Equus caballus M6PR, Mannose-6-phosphate receptor, cation dependent

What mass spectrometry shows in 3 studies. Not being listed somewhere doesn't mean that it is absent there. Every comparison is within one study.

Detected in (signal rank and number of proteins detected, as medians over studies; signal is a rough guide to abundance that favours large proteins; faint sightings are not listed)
* myofibroblasts | #1100 of 3200 (1 study)
* superficial digital flexor tendon | #1300 of 4600 (1 study)
* common digital extensor tendon | #1700 of 3800 (1 study)
* right atrium | #2000 of 4800 (1 study)
* deep digital flexor tendon | #1900 of 3900 (1 study)
* left atrium | #2300 of 4500 (1 study)
* left ventricle | #2400 of 4500 (1 study)
* right ventricle | #2400 of 4600 (1 study)